## tnaA, tryptophanase in Haloferax volcanii

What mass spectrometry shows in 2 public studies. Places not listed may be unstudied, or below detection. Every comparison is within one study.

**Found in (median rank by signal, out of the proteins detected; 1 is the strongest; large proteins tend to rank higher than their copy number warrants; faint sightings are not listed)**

- cultured cells: no. 220 of 2200 (1 study)

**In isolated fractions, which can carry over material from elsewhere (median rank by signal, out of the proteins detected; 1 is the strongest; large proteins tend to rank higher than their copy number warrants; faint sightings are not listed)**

- cultured cells, soluble fraction: no. 130 of 2200 (1 study)
- cultured cells, membranes: no. 240 of 2200 (1 study)